# DTWD1 (tRNA-uridine aminocarboxypropyltransferase 1), Homo sapiens [Q8N5C7]

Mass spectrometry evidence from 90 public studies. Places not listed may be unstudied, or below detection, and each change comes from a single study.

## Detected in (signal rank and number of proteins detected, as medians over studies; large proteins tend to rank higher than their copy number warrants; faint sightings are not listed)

TIG-3 cells; rank 1400 of 6700 (1 study)
NCI-H292 cells; rank 1300 of 6000 (1 study)
MCF-7 cells; rank 3000 of 7400 (5 studies, 2400 to 5400)
mammary epithelial and breast cancer cell lines; rank 2300 of 4300 (1 study)
germinal vesicle oocytes; rank 2700 of 6000 (1 study)
LM2 cells; rank 3100 of 7400 (1 study)
myotubes; rank 2800 of 4800 (1 study)
THP-1 macrophages (Homo sapiens with Vaccinia virus); rank 3500 of 7200 (1 study)
THP-1 macrophages; rank 3400 of 6300 (2 studies, 3300 to 3400)
AML cells; rank 3200 of 5700 (1 study)
cultured breast cell line; rank 3600 of 6900 (1 study)
HaCaT cells; rank 3700 of 6600 (1 study)
SUM159PT cells; rank 3700 of 6400 (2 studies, 3400 to 4000)
MCF10A cells; rank 3500 of 5600 (1 study)
2-cell embryo; rank 3700 of 6100 (1 study)
HaCaT cells (Homo sapiens with Human alphaherpesvirus 1); rank 3900 of 6600 (1 study)
K562 cells; rank 4000 of 7000 (10 studies, middle half 3600 to 4600)
MDA-MB-231 cells; rank 3900 of 6600 (2 studies, 3300 to 4500)
PSN1 cells; rank 4600 of 8900 (1 study)
lymphoma cell lines; rank 4800 of 9100 (1 study)
RKO cells; rank 3900 of 5900 (1 study)
BT-474 cells; rank 3800 of 5600 (1 study)
RC-K8 cells; rank 4600 of 7800 (1 study)
THP-1 cells; rank 4000 of 5900 (1 study)
induced pluripotent stem cells; rank 4600 of 7700 (1 study)
osteosarcoma cells; rank 4500 of 7100 (1 study)
A375 cells; rank 5000 of 9000 (1 study)
A549 cells; rank 4600 of 7500 (2 studies, 4500 to 4700)
HCT116 cells; rank 5000 of 8800 (4 studies, 3800 to 6500)
PANC-1 cells; rank 4900 of 8200 (2 studies, 4700 to 5200)
U-87 MG cells; rank 4900 of 7900 (2 studies, 4600 to 5200)
urothelial cells; rank 4800 of 7500 (1 study)
HT-1080 cells; rank 5300 of 8900 (1 study)
MCF7 and T47D cells; rank 4800 of 7400 (1 study)
giant cell tumor of bone cells; rank 4700 of 7000 (1 study)
cancer cell lines; rank 4800 of 7300 (1 study)
urothelial cells (Homo sapiens with BK polyomavirus); rank 4900 of 7500 (1 study)
kidney tubular epithelial cells; rank 5400 of 9200 (1 study)
HepG2 cells; rank 5000 of 7700 (2 studies, 4800 to 5300)
Jurkat cells; rank 5400 of 8800 (2 studies, 4500 to 6300)
JJN-3 cells; rank 5300 of 8400 (1 study)
Ishikawa cells; rank 4700 of 6800 (1 study)
embryonic stem cells; rank 5200 of 8100 (2 studies, 4100 to 6300)
1321N1 cells; rank 6000 of 11000 (1 study)
bone marrow mesenchymal stem cells; rank 4900 of 7100 (1 study)
MV4-11 cells; rank 5100 of 7400 (1 study)
renal proximal tubular epithelial cells; rank 5100 of 7500 (1 study)
HFFF-TERT fibroblasts (Homo sapiens with human cytomegalovirus); rank 5100 of 7300 (1 study)
T-ALL cells; rank 5200 of 7500 (1 study)
MDA-MB-468 cells; rank 5500 of 8200 (2 studies, 3900 to 7200)
foreskin fibroblasts; rank 5800 of 8800 (1 study)
NCI-H929 cells; rank 5800 of 8500 (1 study)
HEK293 cells; rank 7600 of 11000 (1 study)

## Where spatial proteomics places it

cytosol (UniProt gives nucleus); NCI-H727 cells, HEK293 cells, A549 cells

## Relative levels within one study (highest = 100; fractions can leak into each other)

pleura cancer cell lines 100, haematopoietic and lymphoid cancer cell lines 48, central nervous system cancer cell lines 45, thyroid cancer cells 40, down to prostate cancer cell lines 18
MCF7 cells 100, LCC2 cells 86, HCC1954 cells 43, HCC1937 cells 40, down to HCC1187 cells 27
MCF7 cells 100, SUM149PT cells 74, CAL-51 cells 64, BT-20 cells 44, down to HCC1419 cells 37
HuH-6 cells 100, PLC/PRF/5 cells 23, HuH-1 cells 22, HLE cells 22, down to Hep3B cells 6

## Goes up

primary B cells isolated from human peripheral blood and cultured | EBV infection (2 days) vs uninfected | 1.9x (n=3)
primary B cells isolated from human peripheral blood and cultured | EBV infection (4 days) vs uninfected | 2.1x (n=3)
human HEK293 cells | BI03058451 (1 µM, 24 h) vs DMSO | 1.3x (n=3)
human HEK293 cells | cycloheximide (100 µg/ml, 24 h) vs DMSO | 1.5x (n=3)
human HEK293 cells | CC-885 (1 µM, 24 h) vs DMSO | 1.3x (n=3)
H9 human embryonic stem cells differentiating into induced neurons by NGN2 induction | day 1 vs day 0 of neuronal differentiation | 1.4x (n=2)
H9 human embryonic stem cells differentiating into induced neurons by NGN2 induction | day 4 vs day 0 of neuronal differentiation | 1.4x (n=2)
human induced pluripotent stem cells differentiated into keratinocytes in culture | passage 0 vs day 17 of differentiation | 1.8x (n=5)
human K029A melanoma cells | chronic BRAF-inhibitor resistant vs parental, both DMSO-treated | 2.2x (n=3)
human K029A melanoma cells | pitavastatin plus GGPP vs pitavastatin alone, in BRAF-inhibitor resistant cells | 1.4x (n=3)
human LM3 hepatocellular carcinoma cells | MALAT1 knockdown vs negative control | quantified only in MALAT1 knockdown (n=3)
human MCF-7 breast cancer cells FACS-sorted from 3D spheroids | co-culture with neural progenitor cells vs spheroids alone | 1.4x (n=4)
human MCF7 breast cancer cells | long-term estrogen-deprived (LTED) vs parental, both serum-starved and unstimulated | 7.1x (n=3)
human MCF7 breast cancer cells | long-term estrogen-deprived (LTED) cells in their own estrogen-free medium vs parental cells in normal medium | 22x (n=3)
human MCF7 breast cancer cells | long-term estrogen deprivation vs parental regular medium | 19x (n=3)
human SK-N-BE2 neuroblastoma cells expressing Cas9 | MPP8 knockout vs non-targeting control | quantified only in MPP8 knockout (n=3)
human U937 promonocytic cells | DON vs untreated | 1.5x (n=3)
human U937 promonocytic cells | DON plus prostratin vs untreated | 1.4x (n=3)

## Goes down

human A375 melanoma cells | gemcitabine (20 nM, 24 h) vs untreated | 1.6x (n=3)
human DU145 prostate cancer cells | menadione vs untreated | 1.8x (n=4)
human HL-60 acute myeloid leukemia cells | venetoclax-azacitidine resistant subline vs parental | 2.2x (n=4)
proliferative early-passage human IMR90 lung fibroblasts | DMAG-17 (3 days) vs untreated | 1.8x (n=3)
human induced pluripotent stem cells 201B7 vs human dermal fibroblasts HDF1388 in culture | iPSC 201B7 vs parental dermal fibroblasts | 3.8x (n=3)
human iPSC-derived cardiomyocytes | day 60 vs day 5 of maturation, wild type | 16x (n=3)
human iPSC-derived cardiomyocytes | day 60 vs day 5 of maturation, cTnC D65A mutant | 30x (n=3)
human induced pluripotent stem cells differentiated into keratinocytes in culture | day 17 of differentiation vs day 0 | 2.6x (n=5)
human Ff-I01 iPSCs differentiated into hepatocyte-like cells in 2D culture | day 9 of differentiation vs day 0 iPSCs | 2.3x (n=3)
human Ff-I01 iPSCs differentiated into hepatocyte-like cells in 2D culture | day 11 of differentiation vs day 0 iPSCs | 3.8x (n=3)
human Ff-I01 iPSCs differentiated into hepatocyte-like cells in 2D culture | day 13 of differentiation vs day 0 iPSCs | 5.6x (n=3)
human Ff-I01 iPSCs differentiated into hepatocyte-like cells in 2D culture | day 21 of differentiation vs day 0 iPSCs | 4.7x (n=3)
human K029A melanoma cells | pitavastatin (24 h) vs DMSO, in BRAF-inhibitor resistant cells | 1.6x (n=3)
human K562 leukemia cells | CDS2 knockout vs control sgRNA | 1.9x (n=4)
human MDA-MB-231 breast cancer cells | palbociclib (7 days) vs DMSO, serum-free medium for the last 24 h | 1.6x (n=3)
human pancreatic ductal adenocarcinoma cells | JWJ-01-306 (5 days) vs DMSO | 2.6x (n=3)
human PaTu-8902 pancreatic cancer cells | 500 nM brequinar (7 days) vs DMSO | 1.4x (n=3)
human PaTu-8988T pancreatic cancer cells | 5 uM brequinar (24 h) vs DMSO | 1.4x (n=3)
human PC3 cells | compound T (48 h) vs DMSO | 2.2x (n=3)
human ReNcell neural stem cells differentiated into neurons | day 18 vs day 0 of neuronal induction, 2D culture | 1.7x (n=2)
human SH-SY5Y neuroblastoma cells | differentiated vs undifferentiated, wild type | 1.6x (n=3)
human THP-1 cells | Semliki Forest virus infection vs mock | 1.6x (n=4)

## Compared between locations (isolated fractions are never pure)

human neural stem cells | nucleus vs whole cell input | 1.8x lower (n=4)
human neural stem cells | nucleus vs cytosol | 1.8x lower (n=4)